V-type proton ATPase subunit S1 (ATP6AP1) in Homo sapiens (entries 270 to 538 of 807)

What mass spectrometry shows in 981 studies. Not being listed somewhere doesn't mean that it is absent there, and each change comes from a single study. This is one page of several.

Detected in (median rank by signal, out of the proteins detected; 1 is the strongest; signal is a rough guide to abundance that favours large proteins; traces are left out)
  skin tumor [rank 2500 of 6500 (1 study)]
  glioblastoma cells [rank 2500 of 6400 (5 studies, 1800 to 3900)]
  BT-474 cells [rank 2800 of 7700 (2 studies, 2600 to 2900)]
  MV4-11 cells [rank 2600 of 7000 (4 studies, 1600 to 4000)]
  LS180 cells [rank 3300 of 11000 (1 study)]
  WM239A cells [rank 2700 of 7200 (1 study)]
  SW620 cells [rank 2600 of 6800 (3 studies, 2200 to 2800)]
  Kasumi-1 cells [rank 2100 of 4500 (1 study)]
  RD cells [rank 2800 of 7700 (2 studies, 2400 to 3200)]
  MDA-MB-231 cells [rank 2400 of 5900 (14 studies, middle half 1900 to 3100)]
  Huh7 cells (Homo sapiens with MERS coronavirus) [rank 2600 of 6900 (1 study)]
  liver [rank 2300 of 5300 (7 studies, 1800 to 5300)]
  pericytes (Homo sapiens with Human immunodeficiency virus 1 with Severe acute respiratory syndrome coronavirus 2) [rank 2600 of 6500 (1 study)]
  skin organoid epidermis [rank 2700 of 7100 (1 study)]
  foreskin fibroblasts [rank 2300 of 4900 (2 studies, 1500 to 3000)]
  HL-60 cells [rank 2400 of 5500 (4 studies, 1400 to 3900)]
  Hs 578T cells [rank 2500 of 5800 (1 study)]
  SNU-C5 cells (Homo sapiens with Escherichia coli) [rank 3100 of 9100 (1 study)]
  differentiated neural progenitor cells [rank 2500 of 5900 (1 study)]
  iPSC-derived neural cells [rank 3000 of 8300 (1 study)]
  monocyte-derived mature dendritic cells (Homo sapiens with Human alphaherpesvirus 1) [rank 2000 of 3900 (1 study)]
  iPSC-derived cardiomyocyte differentiation culture [rank 2200 of 4400 (1 study)]
  KCNR cells [rank 3000 of 8700 (1 study)]
  hippocampus [rank 2100 of 4200 (3 studies, 390 to 2700)]
  HFFF2 cells (Homo sapiens with Human betaherpesvirus 5) [rank 2700 of 6800 (1 study)]
  LS1034 cells [rank 2900 of 7900 (1 study)]
  colon [rank 2300 of 4800 (3 studies, 2200 to 3500)]
  medulloblastoma [rank 2900 of 7700 (2 studies, 2400 to 3300)]
  A2780 cells [rank 2600 of 6300 (2 studies, 1900 to 3300)]
  CD4+ CAR-T cells [rank 2300 of 5100 (1 study)]
  BT-549 cells [rank 2800 of 7200 (2 studies, 2300 to 3200)]
  pericytes [rank 2600 of 6500 (1 study)]
  HCCLM3 cells [rank 2500 of 5800 (1 study)]
  HepG2 cells [rank 2600 of 6200 (19 studies, middle half 2300 to 3000)]
  NB1 cells [rank 3000 of 8300 (2 studies, 1900 to 4100)]
  kidney [rank 2100 of 3900 (5 studies, 1100 to 2700)]
  Huh7 cells (Homo sapiens with Severe acute respiratory syndrome coronavirus 2) [rank 2900 of 7600 (1 study)]
  olfactory mucosa [rank 1900 of 3300 (1 study)]
  AsPC-1 cells [rank 2700 of 6700 (1 study)]
  CD4+ T cells [rank 2900 of 7700 (2 studies, 1600 to 4300)]
  B cells [rank 1600 of 2400 (2 studies, 1300 to 2000)]
  SNU-C5 cells [rank 3000 of 8000 (1 study)]
  T cells [rank 2400 of 5100 (1 study)]
  293T cells [rank 2900 of 7600 (1 study)]
  skin fibroblasts [rank 2300 of 4500 (6 studies, 890 to 2700)]
  pancreatic duct-like organoids [rank 2200 of 4200 (1 study)]
  mature monocyte-derived dendritic cells [rank 2100 of 3800 (1 study)]
  articular chondrocytes [rank 2900 of 7200 (1 study)]
  DU145 cells [rank 2700 of 6200 (2 studies, 2300 to 3000)]
  mature monocyte-derived dendritic cells (Homo sapiens with human herpesvirus 2) [rank 2100 of 3800 (1 study)]
  Caco-2 cells [rank 2400 of 4900 (4 studies, 2000 to 3100)]
  bone marrow mesenchymal stromal cells [rank 2400 of 4800 (2 studies, 1400 to 3300)]
  platelets [rank 2000 of 3500 (3 studies, 1600 to 2400)]
  sonicate fluid [rank 1800 of 2700 (1 study)]
  brain microvascular endothelial cells [rank 2400 of 4900 (5 studies, 1700 to 3700)]
  OMM2.5 cells [rank 2000 of 3400 (1 study)]
  cardiac organoids [rank 2400 of 5100 (2 studies, 1800 to 3100)]
  urothelial tumor cells [rank 2100 of 3700 (1 study)]
  HPNE cells [rank 2400 of 4900 (1 study)]
  SW1463 cells [rank 3200 of 8600 (1 study)]
  stem cell-derived cerebral organoids [rank 2600 of 5600 (1 study)]
  monocyte-derived mature dendritic cells (Homo sapiens with Human alphaherpesvirus 2) [rank 2100 of 3900 (1 study)]
  ERα-CALUX cells [rank 2400 of 4700 (1 study)]
  KM12L4a cells [rank 2600 of 5600 (1 study)]
  RKO cells [rank 2800 of 6600 (4 studies, 1600 to 3700)]
  pericytes (Homo sapiens with Severe acute respiratory syndrome coronavirus 2) [rank 2800 of 6500 (1 study)]
  LM3 cells [rank 2500 of 5300 (1 study)]
  SUM159PT cells [rank 2600 of 5600 (5 studies, 2000 to 3800)]
  HFFF-TERT fibroblasts (Homo sapiens with Human betaherpesvirus 5) [rank 2900 of 7000 (2 studies, 2200 to 3600)]
  LX-2 cells [rank 3000 of 7300 (2 studies, 2800 to 3100)]
  coronary artery endothelial cells [rank 2400 of 4800 (2 studies, 2200 to 2500)]
  mesenchymal stem cells [rank 2000 of 3300 (3 studies, 1100 to 3600)]
  keratinocytes [rank 2200 of 4000 (3 studies, 1800 to 2500)]
  circulating osteoprogenitor cells [rank 1900 of 2900 (1 study)]
  293T cells (Homo sapiens with Severe acute respiratory syndrome coronavirus 2) [rank 3000 of 7600 (1 study)]
  diffuse intrinsic pontine glioma cells [rank 2100 of 3800 (1 study)]
  iPSC-derived cardiomyocytes [rank 2800 of 6500 (3 studies, 2800 to 3200)]
  embryonic stem cells [rank 2900 of 7100 (6 studies, 1500 to 4600)]
  Huh7 cells [rank 3000 of 7500 (8 studies, middle half 2600 to 3900)]
  UM-UC-3 cells [rank 2500 of 5200 (1 study)]
  prostate tumor orthograft (Homo sapiens with Mus musculus) [rank 1900 of 3000 (1 study)]
  U251 cells [rank 2600 of 5400 (3 studies, 2000 to 3200)]
  granulosa cells [rank 2400 of 4600 (3 studies, 1800 to 2600)]
  A549 cells [rank 2900 of 6900 (19 studies, middle half 2200 to 3700)]
  skeletal muscle myotubes [rank 2100 of 3600 (1 study)]
  SK-BR-3 cells [rank 2700 of 5700 (2 studies, 2200 to 3100)]
  SK-N-BE(2) cells [rank 2900 of 6600 (2 studies, 2500 to 3300)]
  iPS cells [rank 2200 of 3800 (4 studies, 2100 to 2400)]
  peripheral blood mononuclear cells [rank 2700 of 5900 (5 studies, 940 to 3000)]
  thyroid gland [rank 2300 of 4100 (2 studies, 2200 to 2300)]
  2102Ep cells [rank 2000 of 3200 (1 study)]
  MRC-5 cells [rank 2700 of 5900 (1 study)]
  brain organoids (Homo sapiens with Oropouche virus) [rank 2600 of 5200 (1 study)]
  WaGa cells (Homo sapiens with Merkel cell polyomavirus) [rank 2300 of 4200 (1 study)]
  H1975 cells [rank 2000 of 3000 (1 study)]
  MIA PaCa-2 cells [rank 2800 of 6100 (9 studies, middle half 2200 to 3300)]
  telencephalic organoids [rank 2800 of 5900 (1 study)]
  blastocyst [rank 2700 of 5800 (1 study)]
  substantia nigra [rank 2600 of 5000 (2 studies, 1900 to 3200)]
  A549-hACE2 cells [rank 3000 of 6700 (1 study)]
  skin-derived mast cells [rank 2300 of 4100 (1 study)]
  HaCaT cells [rank 3300 of 8400 (3 studies, 2600 to 4300)]
  MRC-5 cells (Homo sapiens with Simian adenovirus Y25 with Severe acute respiratory syndrome coronavirus 2) [rank 2800 of 5900 (1 study)]
  A375 cells [rank 2800 of 6200 (10 studies, middle half 2200 to 3200)]
  aortic smooth muscle cells [rank 2600 of 5300 (1 study)]
  OVSAHO cells [rank 2600 of 5000 (1 study)]
  fibroblasts (Homo sapiens with Human betaherpesvirus 5) [rank 3000 of 6900 (1 study)]
  iPSC-derived astrocytes (Homo sapiens with JC polyomavirus) [rank 3200 of 7600 (1 study)]
  Jurkat cells [rank 3200 of 7500 (9 studies, middle half 2500 to 3700)]
  peripheral blood AML blasts [rank 2700 of 5500 (1 study)]
  MEG-01 cells [rank 3100 of 7300 (2 studies, 2500 to 3800)]
  MKL-1 cells (Homo sapiens with Merkel cell polyomavirus) [rank 2300 of 3900 (1 study)]
  BJ-5ta cells [rank 3000 of 6400 (1 study)]
  CHME3 cells [rank 2300 of 3800 (1 study)]
  endothelial cells [rank 2400 of 4300 (1 study)]
  AGS cells [rank 2700 of 5300 (3 studies, 2400 to 3200)]
  Panc 10.05 cells [rank 2700 of 5500 (1 study)]
  skin mast cells [rank 2000 of 2900 (1 study)]
  neural progenitor cells [rank 3200 of 7300 (3 studies, 2600 to 3800)]
  ARPE-19 cells [rank 3000 of 6600 (2 studies, 2500 to 3600)]
  ovarian tumor [rank 3200 of 7300 (3 studies, 2100 to 3400)]
  HEK293T cells (Homo sapiens with Severe acute respiratory syndrome coronavirus 2) [rank 2700 of 5200 (1 study)]
  BeWo b30 cells [rank 2400 of 4000 (1 study)]
  Mono-Mac-6 cells [rank 2900 of 6000 (1 study)]
  brown adipocytes [rank 2100 of 3100 (1 study)]
  A549-hACE2 cells (Homo sapiens with Severe acute respiratory syndrome coronavirus 2) [rank 3100 of 6700 (1 study)]
  THP-1 cells (Homo sapiens with Mycobacterium marinum) [rank 2100 of 3100 (1 study)]
  THP-1 cells (Homo sapiens with Semliki Forest virus) [rank 2700 of 4900 (1 study)]
  IGROV1 cells [rank 2700 of 5200 (1 study)]
  JJN-3 cells [rank 3500 of 8400 (1 study)]
  renal proximal tubular epithelial cells (Homo sapiens with BK polyomavirus) [rank 3100 of 6400 (1 study)]
  Capan-2 cells [rank 2700 of 4900 (1 study)]
  HFF cells infected with parasites (Toxoplasma gondii with Homo sapiens) [rank 2400 of 4000 (1 study)]
  HFFF-TERT fibroblasts (Homo sapiens with Vaccinia virus) [rank 3200 of 6900 (2 studies, 1900 to 4500)]
  SK-OV-3 cells [rank 2700 of 4900 (2 studies, 2300 to 3100)]
  renal proximal tubular epithelial cells [rank 3100 of 6400 (1 study)]
  intracellular in epithelial cells (Pseudomonas aeruginosa with Homo sapiens) [rank 2500 of 4200 (1 study)]
  AML cells [rank 3000 of 6000 (3 studies, 2300 to 3100)]
  MUTZ-3 cells [rank 2500 of 4200 (1 study)]
  H226 cells [rank 2200 of 3100 (1 study)]
  MelJuSo cells [rank 2800 of 5000 (2 studies, 2400 to 3200)]
  HCT116 cells [rank 3200 of 6500 (20 studies, middle half 2700 to 3500)]
  SKOV3-IP1 cells [rank 3100 of 6300 (1 study)]
  HFFF-TERT fibroblasts [rank 3300 of 6900 (2 studies, 1900 to 4600)]
  GAMG cells [rank 3300 of 7000 (2 studies, 2900 to 3700)]
  QH cells [rank 2400 of 3500 (1 study)]
  A549-ACE2 cells [rank 3000 of 5700 (3 studies, 2900 to 3200)]
  colorectal tumor [rank 3600 of 8000 (2 studies, 3300 to 3900)]
  MM6 cells [rank 3100 of 5900 (1 study)]
  testis [rank 3000 of 5700 (1 study)]
  RPMI-8226 cells [rank 3200 of 6200 (2 studies)]
  acute myeloid leukemia cells [rank 2600 of 4300 (1 study)]
  A549-ACE2 cells (Homo sapiens with Severe acute respiratory syndrome-related coronavirus) [rank 3000 of 5700 (1 study)]
  A549 cells (Homo sapiens with Influenza A virus) [rank 3400 of 7100 (4 studies, 2500 to 3800)]
  exocrine pancreas parenchyma [rank 3100 of 5900 (1 study)]
  MEL202 R625G-DEG cells [rank 3600 of 7900 (1 study)]
  choroid plexus organoids [rank 3200 of 6300 (1 study)]
  Flp-In 293 cells [rank 3500 of 7700 (1 study)]
  HaCaT cells (Homo sapiens with Human alphaherpesvirus 1) [rank 3300 of 6600 (1 study)]
  HFFF2 cells [rank 3300 of 6700 (1 study)]
  HUVEC-CS cells [rank 3100 of 5900 (1 study)]
  RCC4 cells [rank 3200 of 6300 (1 study)]
  head and neck squamous cell carcinoma tumor [rank 3900 of 9200 (1 study)]
  leukemic stem/progenitor cells [rank 3600 of 7800 (1 study)]
  fibroblasts (Homo sapiens with Murine respirovirus) [rank 3500 of 7300 (1 study)]
  HMC3 cells [rank 3700 of 8100 (2 studies, 2100 to 5300)]
  bone marrow stromal stem cells [rank 2500 of 3700 (1 study)]
  KGN cells [rank 2800 of 4600 (2 studies, 2600 to 3000)]
  VCaP cells [rank 3300 of 6300 (2 studies, 3000 to 3600)]
  enteroids [rank 3300 of 6300 (1 study)]
  ES-2 cells [rank 2900 of 4800 (1 study)]
  A549-ACE2 cells (Homo sapiens with Severe acute respiratory syndrome coronavirus 2) [rank 3100 of 5700 (3 studies, 3000 to 3500)]
  colon cancer cells [rank 3300 of 6100 (1 study)]
  naive pluripotent stem cells [rank 2700 of 4300 (1 study)]
  HPAF-II cells [rank 2900 of 4900 (1 study)]
  SK-HEP-1 cells [rank 2500 of 3600 (1 study)]
  RPE1 cells [rank 3000 of 5100 (2 studies, 2800 to 3200)]
  cholangiocytes [rank 3600 of 7500 (1 study)]
  MM.1S cells [rank 3200 of 5900 (5 studies, 2800 to 3800)]
  lung tumor [rank 3500 of 6800 (2 studies, 2800 to 4100)]
  myocardium [rank 3300 of 6000 (1 study)]
  U937 cells [rank 3000 of 4900 (5 studies, 1000 to 3900)]
  SKM-1 cells [rank 3300 of 6000 (1 study)]
  fibroblasts (Homo sapiens with human cytomegalovirus) [rank 3500 of 6600 (1 study)]
  high-grade glioma [rank 2900 of 4600 (1 study)]
  LM2 cells [rank 3700 of 7400 (1 study)]
  ovarian carcinoma [rank 2800 of 4400 (1 study)]
  kidney tubulointerstitium [rank 3500 of 6800 (1 study)]
  SK-N-BE(2) cells (Homo sapiens with Human alphaherpesvirus 3) [rank 3200 of 5600 (1 study)]
  QBI-293 cells [rank 3600 of 7000 (1 study)]
  intestinal epithelial cell monolayers [rank 3200 of 5500 (1 study)]
  HFFF-TERT fibroblasts (Homo sapiens with human cytomegalovirus) [rank 3300 of 5800 (1 study)]
  HSMM-C3 cells [rank 2800 of 4100 (1 study)]
  synovial fibroblasts [rank 3300 of 6000 (1 study)]
  peripheral blood leukemia cells [rank 3200 of 5600 (3 studies, 2300 to 3300)]
  TEX cells [rank 3600 of 6800 (1 study)]
  OPM-2 cells [rank 3900 of 8100 (1 study)]
  kidney tubules [rank 3100 of 5000 (1 study)]
  HK-2 cells [rank 3000 of 4600 (2 studies, 2800 to 3100)]
  embryoid bodies [rank 3700 of 7200 (1 study)]
  NCI-H1568 cells [rank 3700 of 7200 (1 study)]
  pancreatic tumor [rank 4000 of 8200 (2 studies, 3000 to 5000)]
  AMO-1 cells [rank 3200 of 5300 (1 study)]
  iPSC-derived neuronal cells [rank 3800 of 7600 (1 study)]
  HCC1937 cells [rank 2800 of 4100 (1 study)]
  DKFZ-BT66 cells [rank 3300 of 5700 (1 study)]
  bronchial epithelial cells [rank 3300 of 5500 (1 study)]
  A375R cells [rank 3300 of 5600 (1 study)]
  iPSC-derived cardiac cells [rank 3700 of 6800 (1 study)]
  interventricular septum [rank 3300 of 5400 (1 study)]
  PLB-985 cells [rank 3400 of 5900 (1 study)]
  HBEC3-KT cells [rank 3000 of 4600 (1 study)]
  mesangial cells [rank 3700 of 6800 (1 study)]
  dermal lymphatic endothelial cells [rank 3000 of 4600 (1 study)]
  NIH:OVCAR-3 cells [rank 3100 of 4900 (1 study)]
  bronchial epithelial cells (Homo sapiens with Severe acute respiratory syndrome-related coronavirus) [rank 3300 of 5400 (1 study)]
  bronchial epithelial cells (Homo sapiens with Severe acute respiratory syndrome coronavirus 2) [rank 3300 of 5400 (1 study)]
  pleura [rank 3400 of 5500 (1 study)]
  2-cell embryo [rank 3500 of 6100 (1 study)]
  pancreatic neuroendocrine neoplasm [rank 3800 of 7000 (1 study)]
  colorectal cancer organoids [rank 3700 of 6400 (1 study)]
  hepatocytes [rank 3300 of 5200 (1 study)]
  lymphoma cell lines [rank 4400 of 9100 (1 study)]
  ME-1 cells [rank 3500 of 5800 (1 study)]
  HPAC cells [rank 3600 of 6100 (1 study)]
  pancreatic stroma [rank 3400 of 5300 (1 study)]
  organotypic epidermis [rank 3800 of 6700 (1 study)]
  MOLT-4 cells [rank 3700 of 6100 (1 study)]
  SIG-M5 cells [rank 3600 of 5800 (1 study)]
  EGI-1 cells [rank 3600 of 5800 (1 study)]
  NALM-6 cells [rank 4300 of 8100 (1 study)]
  OCI-AML5 cells [rank 3600 of 5900 (1 study)]
  1321N1 cells [rank 5000 of 11000 (1 study)]
  PL-21 cells [rank 3700 of 5700 (1 study)]
  SCaBER cells [rank 3500 of 5400 (1 study)]
  iPSC-derived myoblasts [rank 3600 of 5700 (1 study)]
  ML-2 cells [rank 3700 of 5800 (1 study)]
  KURAMOCHI cells [rank 3400 of 5100 (1 study)]
  NCI-H292 cells [rank 3800 of 6000 (1 study)]
  VL-17A cells [rank 3800 of 6100 (1 study)]
  A-498 cells [rank 4300 of 7400 (1 study)]
  anterior lens capsule [rank 3700 of 5500 (1 study)]
  SET-2 cells [rank 3900 of 5900 (1 study)]
  OVCAR-8 cells [rank 4000 of 6300 (2 studies)]
  H1299 cells [rank 4400 of 7500 (2 studies, 4000 to 4800)]
  hTERT RPE-1 cells [rank 4500 of 7800 (2 studies)]
  breast [rank 4100 of 6600 (2 studies, 3900 to 4400)]
  T-ALL cells [rank 4400 of 7500 (1 study)]
  Ewing sarcoma xenograft tumors (Homo sapiens with Mus musculus) [rank 3800 of 5600 (1 study)]
  NB4 cells [rank 4000 of 6000 (1 study)]
  GP2d cells [rank 4100 of 6200 (1 study)]
  cultured breast cell line [rank 4300 of 6900 (1 study)]
  1BR3-hTERT cells [rank 4500 of 7400 (1 study)]
  synovial membrane [rank 4400 of 7000 (1 study)]
  ovarian clear cell carcinoma cells [rank 4100 of 6100 (1 study)]
  KG-1a cells [rank 4100 of 6000 (1 study)]
  mobilized peripheral blood CD34+ cells [rank 4800 of 8300 (1 study)]
  MD55A3 cells [rank 4700 of 7700 (1 study)]
  GSC456 glioblastoma stem cells [rank 4500 of 7000 (1 study)]
  RC-K8 cells [rank 4800 of 7800 (1 study)]
  PSN1 cells [rank 5200 of 8900 (1 study)]
  Hep3B2.1-7 cells [rank 4500 of 6600 (1 study)]
  SNU-423 cells [rank 4500 of 6600 (1 study)]
  LP-1 cells [rank 5400 of 8100 (1 study)]
  SEM cells [rank 5400 of 8100 (1 study)]
  OCI-Ly1 cells [rank 5400 of 7900 (1 study)]

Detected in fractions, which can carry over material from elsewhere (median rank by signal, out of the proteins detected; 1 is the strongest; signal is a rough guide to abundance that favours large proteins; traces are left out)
  colorectal cancer organoids, culture medium [rank 37 of 3700 (1 study)]
  A549 cells, late endosomes (Homo sapiens with Influenza A virus) [rank 140 of 7200 (1 study)]
  HEK293T cells, culture medium [rank 91 of 1600 (1 study)]